Agfg2, Arf-GAP domain and FG repeat-containing protein 2 in Mus musculus [Q80WC7]

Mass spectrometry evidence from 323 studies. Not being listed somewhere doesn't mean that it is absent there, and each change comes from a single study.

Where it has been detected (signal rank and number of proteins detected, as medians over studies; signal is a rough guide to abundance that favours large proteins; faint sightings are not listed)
liver sinusoidal endothelial cells [rank 830 of 6500 (1 study)]
liver endothelial cells [rank 860 of 4100 (1 study)]
nucleus pulposus [rank 1200 of 4300 (1 study)]
thymus [rank 1700 of 7800 (3 studies, 1600 to 3300)]
Pfa1 cells [rank 1200 of 4100 (1 study)]
cancer-associated fibroblasts [rank 1700 of 5500 (1 study)]
sublingual gland [rank 1500 of 3900 (1 study)]
reticulocytes [rank 1100 of 2000 (1 study)]
testis [rank 2100 of 7200 (5 studies, 1700 to 4000)]
glomerulus [rank 2300 of 7400 (2 studies, 1600 to 3100)]
pelvis [rank 2200 of 6100 (1 study)]
femur [rank 2200 of 6200 (1 study)]
frontal cortex [rank 2100 of 5400 (2 studies, 2100 to 2200)]
spermatogonia [rank 2200 of 5900 (2 studies, 1500 to 3000)]
hippocampal neurons [rank 2500 of 7300 (2 studies, 1700 to 3300)]
midbrain [rank 2100 of 5100 (1 study)]
striatum [rank 2200 of 5700 (7 studies, 1600 to 3500)]
macrophages [rank 2200 of 5500 (2 studies, 1300 to 3200)]
submandibular gland [rank 1900 of 3900 (1 study)]
forearm bone [rank 2400 of 6400 (1 study)]
dentate gyrus [rank 2100 of 4700 (1 study)]
C2C12 cells [rank 2600 of 7200 (1 study)]
MH22a cells [rank 2500 of 6300 (1 study)]
GT1-7 cells [rank 1900 of 3700 (1 study)]
hippocampus [rank 2200 of 4800 (32 studies, middle half 1800 to 2600)]
nucleus accumbens [rank 2300 of 5400 (1 study)]
lung tumor [rank 2200 of 4400 (1 study)]
mast cells [rank 2700 of 6600 (1 study)]
spleen [rank 2900 of 7800 (8 studies, middle half 2500 to 4200)]
cortex [rank 2500 of 5400 (2 studies, 2200 to 2800)]
primary neurons [rank 3200 of 9200 (1 study)]
dorsal root ganglion [rank 3200 of 8800 (2 studies, 2800 to 3600)]
osteoclasts [rank 2000 of 3400 (1 study)]
Pfa1 embryonic fibroblasts [rank 1800 of 2800 (1 study)]
brain [rank 2700 of 5900 (31 studies, middle half 2100 to 3000)]
kidney tubules [rank 2700 of 6100 (2 studies, 2600 to 2800)]
kidney glomerulus [rank 3300 of 8800 (1 study)]
liver [rank 2500 of 5300 (63 studies, middle half 2000 to 3000)]
BMA3.1A7 cells [rank 2600 of 5500 (1 study)]
small cell lung cancer cells [rank 2700 of 5700 (1 study)]
cerebellum [rank 2900 of 6600 (5 studies, 2600 to 3000)]
Hepa 1-6 cells [rank 2400 of 4500 (1 study)]
immortalized bone marrow-derived macrophages [rank 2300 of 3900 (4 studies, 1800 to 3400)]
hepatoma cells [rank 3400 of 8600 (1 study)]
cerebral cortex [rank 3000 of 6700 (8 studies, middle half 2600 to 3600)]
Th2 cells [rank 3100 of 7100 (1 study)]
MutuDC cells [rank 3000 of 6400 (1 study)]
spermatocytes [rank 3100 of 7000 (1 study)]
peritoneal macrophages [rank 3100 of 6800 (1 study)]
bone marrow monocytes [rank 2400 of 4100 (1 study)]
pluripotent stem cells [rank 3100 of 7000 (1 study)]
sciatic nerve [rank 3000 of 6400 (5 studies, 1900 to 4700)]
γδT17 cells [rank 2900 of 6100 (1 study)]
gonadal adipose tissue [rank 3000 of 6400 (1 study)]
thalamus [rank 3600 of 8800 (1 study)]
cultured microglia [rank 3200 of 7000 (1 study)]
Hoxb8-derived macrophages [rank 2500 of 4300 (1 study)]
brain endothelial cells [rank 3100 of 6400 (2 studies, 2400 to 3800)]
naive CD4+ T cells [rank 2500 of 3800 (1 study)]
hypothalamus [rank 3200 of 6300 (5 studies, 2200 to 3400)]
NSC-34 cells [rank 3200 of 6300 (1 study)]
CD4+ T cells [rank 3200 of 6600 (4 studies, 2600 to 3900)]
kidney [rank 3100 of 5900 (13 studies, middle half 2800 to 3500)]
glomeruli [rank 4000 of 9700 (1 study)]
subcutaneous adipose tissue [rank 3800 of 8700 (1 study)]
epididymal white adipose tissue [rank 3000 of 5500 (4 studies, 2700 to 3200)]
bone marrow [rank 3600 of 7600 (2 studies, 3100 to 4100)]
prefrontal cortex [rank 3100 of 5600 (4 studies, 2100 to 3400)]
cortical neurons [rank 3800 of 8600 (1 study)]
LM3 cells [rank 3100 of 5800 (1 study)]
peritoneal exudate cells [rank 2900 of 4700 (1 study)]
lung adenocarcinoma cells [rank 3100 of 5500 (1 study)]
bone marrow-derived macrophages [rank 3300 of 6300 (5 studies, 2600 to 4200)]
pancreatic cancer cells [rank 3500 of 7100 (1 study)]
visceral adipose tissue [rank 3900 of 8700 (1 study)]
retina [rank 3000 of 5200 (2 studies, 1800 to 4200)]
spinal cord stem cell cultures [rank 3700 of 7700 (1 study)]
T cells [rank 3600 of 7400 (1 study)]
mIMCD3 cells [rank 3100 of 5500 (1 study)]
E0771 cells [rank 3300 of 6000 (1 study)]
NIH-3T3 cells [rank 3400 of 6200 (4 studies, 1400 to 4000)]
N9 microglia [rank 3400 of 6300 (1 study)]
Hoxb8-derived neutrophils [rank 2700 of 3900 (1 study)]
BV-2 cells [rank 3600 of 7100 (2 studies, 3200 to 4100)]
aorta [rank 3000 of 4600 (2 studies, 2900 to 3000)]
mini-oocytes [rank 3400 of 6000 (1 study)]
calvaria [rank 3000 of 4600 (1 study)]
pancreatic cancer organoids [rank 3100 of 5100 (1 study)]
RAW264.7 cells [rank 3500 of 6200 (1 study)]
lung fibroblasts [rank 3800 of 7100 (1 study)]
CLU177 cells [rank 2900 of 4100 (1 study)]
IMG microglial cells [rank 4000 of 8100 (1 study)]
AML12 cells [rank 3400 of 5800 (2 studies, 2300 to 4500)]
cytotoxic T cells [rank 3700 of 6700 (4 studies, 2900 to 4200)]
left atrium [rank 3300 of 5300 (2 studies, 3100 to 3600)]
lung [rank 3800 of 7000 (9 studies, middle half 3200 to 4400)]
peritoneal mast cells [rank 3200 of 4700 (1 study)]
hepatocytes [rank 4100 of 7700 (2 studies, 3600 to 4600)]
heart [rank 3600 of 5800 (2 studies, 2700 to 4500)]
embryonic fibroblasts [rank 3800 of 6600 (14 studies, middle half 2800 to 4000)]
blood progenitor cells [rank 4300 of 8300 (1 study)]
microglia [rank 4200 of 7800 (2 studies, 4000 to 4400)]
right atrium [rank 3500 of 5500 (2 studies, 3300 to 3700)]
lymph node T cells [rank 4000 of 7000 (1 study)]
subcutaneous white adipose tissue [rank 3700 of 6100 (3 studies, 3600 to 3900)]
colon epithelial cells [rank 3800 of 6200 (2 studies, 2800 to 4700)]
ovary [rank 4000 of 6900 (2 studies, 3300 to 4700)]
adipose tissue [rank 3900 of 6500 (1 study)]
Neuro-2a cells [rank 4200 of 7200 (2 studies, 3600 to 4700)]
podocytes [rank 4300 of 7400 (1 study)]
AML cells [rank 3700 of 5600 (1 study)]
hematopoietic progenitor cells [rank 4100 of 6600 (1 study)]
brown adipose tissue [rank 4200 of 7000 (2 studies, 3800 to 4700)]
bEnd.3 cells [rank 3800 of 5600 (1 study)]
thoracic aorta [rank 4500 of 7900 (1 study)]
spinal cord neural stem cells [rank 3700 of 5400 (1 study)]
gonadal white adipocytes [rank 4500 of 7600 (1 study)]
Th17 cells [rank 4100 of 6000 (1 study)]
CD8+ T cells [rank 4500 of 7100 (8 studies, middle half 3900 to 4600)]
B cells [rank 4200 of 6000 (1 study)]
splenic red pulp macrophages [rank 4300 of 6400 (1 study)]
cortical astrocytes [rank 4400 of 6500 (1 study)]
ML-1 cells [rank 4600 of 7000 (1 study)]
colon [rank 5300 of 9400 (2 studies, 4500 to 6100)]
embryonic stem cells [rank 4400 of 6400 (5 studies, 3300 to 4900)]
large intestine [rank 5000 of 7300 (1 study)]
activated B cells [rank 5100 of 7800 (2 studies, 4800 to 5500)]
hippocampal graft (Homo sapiens with Mus musculus) [rank 5200 of 7600 (1 study)]
forebrain [rank 5300 of 7600 (1 study)]
spinal cord macrophages [rank 5600 of 8400 (1 study)]
MIN6 cells [rank 5600 of 8300 (1 study)]

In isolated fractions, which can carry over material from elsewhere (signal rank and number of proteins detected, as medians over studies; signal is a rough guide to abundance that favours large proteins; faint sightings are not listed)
liver, extracellular matrix [rank 210 of 2800 (1 study)]
bone marrow-derived dendritic cells, phagosomes [rank 250 of 2300 (1 study)]
RAW264.7 cells, phagosomes [rank 310 of 2800 (1 study)]
striatum, synaptosomes [rank 1700 of 7800 (1 study)]
liver, nuclear extract [rank 1800 of 6500 (1 study)]
kidney, nuclear extract [rank 2100 of 7200 (1 study)]

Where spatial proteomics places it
cytoplasm [liver]

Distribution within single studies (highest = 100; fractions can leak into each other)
BV-2 cells 100, cultured microglia 67, microglia 18
brain 100, liver 64, kidney 50
brain 100, spleen 83, gonadal adipose tissue 61, bone marrow 58, down to small intestine 19
dorsal root ganglion 100, dorsal spinal cord 89, sciatic nerve 80, paw skin 16
fractions of neural stem cells: whole 100, nucleus 34, cytosol 26
septum 100, frontal cortex 91, striatum 72, hippocampus 69, down to olfactory bulb 45

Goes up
4 weeks vs 1 week of age [brain of C57BL/6J mice]: 2x (n=9)
Ant2 knockout vs wild type [CD8 T cells from spleen of mice]: quantified only in Ant2 knockout (n=5)
day 3 vs day 0 of reprogramming, CYLD-deficient [mouse embryonic fibroblasts and early iPSC colonies during reprogramming with Yamanaka factors]: 1.6x (n=3)
day 4 neutrophils vs day 0 progenitors, control cells [neutrophils differentiated from mouse Hoxb8 cells for 4 days vs mouse Hoxb8 cell-derived progenitors, before differentiation]: 2.4x (n=3)
high-fat diet-induced obesity vs chow-fed control [inguinal white adipose tissue of adult male C57BL/6J mice]: 2.2x (n=5)
4 weeks vs 1 week of age [kidney of C57BL/6J mice]: 2.2x (n=10)
osmotic stress (sucrose 450 mosm/L, 24 h) vs control medium, both mock transfected [mouse embryonic fibroblast (MEF) cells]: 2.5x (n=5)
osmotic stress (sucrose 450 mosm/L, 24 h) vs control medium, both Bpgm knockdown [mouse embryonic fibroblast (MEF) cells]: 1.8x (n=5)
round spermatids vs late diplotene spermatocytes [sorted male germ cells from mouse testis]: 3.2x (n=3)
NHWD870 (4 mg/kg, 3 weeks) vs untreated [testis of six-week-old male C57 mice]: 1.5x (n=3)
HDAC1 knockout vs wild type, under classical Th2 polarisation [in vitro polarised CD4+ T cells from spleen and lymph nodes of mice]: 1.4x (n=4)

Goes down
Myc knockout vs control [splenic follicular B cells from mice, sorted and activated in culture with anti-IgM and IL-4 for 24 h]: 1.8x (n=3)
activated vs naive [primary B cells from mouse lymph nodes]: 1.5x (n=3)
methyl beta-cyclodextrin (6 h) vs vehicle [membrane fraction of bone marrow cells from INR leukemic mice cultured ex vivo]: 1.5x (n=3)
CD3/CD28 activation for 24 h vs non-stimulated, empty vector [primary CD4+ T cells from mice transduced with an empty vector]: 1.6x (n=4)
DSS colitis day 10 vs healthy [decellularized extracellular matrix of colon from mice]: 2.4x (n=5)
DSS colitis day 38 vs healthy [decellularized extracellular matrix of colon from mice]: 2.3x (n=5)
DSS colitis day 80 vs healthy [decellularized extracellular matrix of colon from mice]: 2.6x (n=5)
wild-type C. rodentium-attached cells (6 dpi) vs uninfected [EpCAM+ colonic epithelial cells sorted from distal colon of C57BL/6 mice]: 3.7x (n=3)
CRM12 C. rodentium-attached cells (6 dpi) vs uninfected [EpCAM+ colonic epithelial cells sorted from distal colon of C57BL/6 mice]: 3.1x (n=3)
serum/LIF steady state vs 2iL ground state [mouse E14Tg2a embryonic stem cells]: 2.1x (n=3)
48 h vs 0 h [mouse embryonic stem cell-derived gastruloids]: quantified only in 0 h (n=3)
72 h vs 0 h [mouse embryonic stem cell-derived gastruloids]: quantified only in 0 h (n=3)
96 h vs 0 h [mouse embryonic stem cell-derived gastruloids]: quantified only in 0 h (n=3)
120 h vs 0 h [mouse embryonic stem cell-derived gastruloids]: 1.5x (n=3)
heterozygous Chchd10 mutant knock-in vs wild type [heart tissue of mice]: 1.5x (n=4)
wild-type Citrobacter rodentium infection vs uninfected [intestinal epithelial cells isolated from the colon of mice]: 1.6x (n=2)
tirapazamine-resistant subline (kept in 5 µM tirapazamine) vs parental line [mouse MH22a hepatoma cells]: 1.3x (n=3)
valinomycin vs vehicle [mouse NIH-3T3 fibroblasts]: quantified only in DMSO control (n=3)
24 h 2D culture of primary hepatocytes vs whole liver [primary hepatocytes isolated from liver of adult male C57BL/6NTac mice and 2D-cultured vs liver of adult male C57BL/6NTac mice]: 1.7x (n=8)
IFN-γ activation vs resting [phagosomes isolated from RAW264.7 mouse macrophages]: 2.9x (n=3)
zygotene vs leptotene spermatocytes [sorted male germ cells from mouse testis]: 1.6x (n=3)
early pachytene vs zygotene spermatocytes [sorted male germ cells from mouse testis]: 1.8x (n=3)
early diplotene vs late pachytene spermatocytes [sorted male germ cells from mouse testis]: 1.6x (n=3)
Mov10l1 conditional knockout vs littermate control [testes of adult mice]: 1.7x (n=5)

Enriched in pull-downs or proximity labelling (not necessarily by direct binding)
astrocyte TurboID pull-down vs tdTomato control pull-down, both LPS-injected [streptavidin pull-downs of biotinylated proteins from cortex of adult mice with astrocyte-specific AAV expression]: 4.1x (n=3)
C15-TurboID proximity labeling vs 802-TurboID control [streptavidin pull-downs from mouse cells expressing ectromelia virus C15 protein constructs]: 6.7x (n=5)
APEX2 labeling vs APEX2-negative control [streptavidin pull-downs from striatum of adult mice with APEX2 expressed in dopaminergic neurons]: quantified only in Str APEX2 (n=4)

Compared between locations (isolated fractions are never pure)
isolated brain endothelial cells vs full brain tissue [Mus musculus]: 2x lower (n=4)
cerebellum vs frontal cortex [Mus musculus]: 1.8x lower (n=8)
hippocampus vs cerebral cortex [Mus musculus]: 1.6x higher (n=16)
kidney vs brain [Mus musculus]: 2x lower (n=2)
kidney vs liver, ZT10 [Mus musculus nuclear extract]: 1.6x lower (n=3)
liver vs brain [Mus musculus]: 1.6x lower (n=2)
lung vs liver, ZT7 [Mus musculus nuclear extract]: 3.9x lower (n=3)
lung vs liver, ZT10 [Mus musculus nuclear extract]: 3.3x lower (n=3)
nucleus vs whole cell input [mouse neural stem cells]: 2.7x lower (n=4)

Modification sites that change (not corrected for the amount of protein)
S162 phosphorylation (Q80WC7): insulin (100 nM, 10 min) vs no insulin, in MPQ-treated cells [mouse 3T3-L1 adipocytes differentiated in culture]: quantified only in MPQ insulin (n=4)
T164 phosphorylation (Q80WC7): high KCl (56 mM, 5 min) vs low KCl (5.6 mM, 5 min) [cultured hippocampal neurons from mouse embryos (DIV21)]: 3x lower (n=4)